Title: Transgelin (TAGLN2) in Chlorocebus sabaeus

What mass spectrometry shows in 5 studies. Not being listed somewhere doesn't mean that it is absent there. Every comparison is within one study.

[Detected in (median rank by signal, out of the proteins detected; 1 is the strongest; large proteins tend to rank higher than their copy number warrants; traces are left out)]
- COS-7 cells  #110 of 7900 (1 study)
- Vero E6 cells (Chlorocebus sabaeus with Severe acute respiratory syndrome coronavirus 2)  #370 of 4300 (4 studies, 260 to 1100)
- Vero E6 cells  #660 of 5100 (2 studies, 480 to 830)